Nudt4 – Nudix hydrolase domain-containing protein in Cavia porcellus

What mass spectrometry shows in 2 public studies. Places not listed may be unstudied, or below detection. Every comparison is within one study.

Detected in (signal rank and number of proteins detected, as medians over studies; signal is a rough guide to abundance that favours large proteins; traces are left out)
- retina	#3100 of 6600 (1 study)
- choroid	#3700 of 6700 (1 study)
- sclera	#3800 of 6100 (1 study)

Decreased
- aortic constriction plus isoproterenol heart failure vs sham control, in left ventricle free wall of guinea pig hearts: 3-fold (n=4)